Vesicle associated membrane protein 8 (VAMP8), Canis lupus

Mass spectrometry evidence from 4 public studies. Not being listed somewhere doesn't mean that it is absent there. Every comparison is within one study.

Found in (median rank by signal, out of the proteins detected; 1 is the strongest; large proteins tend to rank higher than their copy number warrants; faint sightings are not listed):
• MDCK cells (Canis lupus familiaris with Influenza A virus); #440 of 1300 (1 study)
• SI-6 cells (Canis lupus familiaris with Influenza A virus); #490 of 1300 (1 study)
• endothelial colony-forming cells; #2400 of 7200 (1 study)

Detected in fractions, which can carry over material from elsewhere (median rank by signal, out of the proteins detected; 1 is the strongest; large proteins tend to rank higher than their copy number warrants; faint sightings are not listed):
• dog uterine stromal cells, extracellular vesicles; #150 of 2200 (1 study)

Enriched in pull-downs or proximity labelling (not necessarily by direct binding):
• claudin 15 pull-down vs GFP alone — anti-GFP pull-downs from MDCK-C7 cells expressing tagged human claudins or GFP — 3.8× (n=4)
• claudin 18.1 pull-down vs GFP alone — anti-GFP pull-downs from MDCK-C7 cells expressing tagged human claudins or GFP — 2.3× (n=4)
• claudin 18.2 pull-down vs GFP alone — anti-GFP pull-downs from MDCK-C7 cells expressing tagged human claudins or GFP — 2.4× (n=4)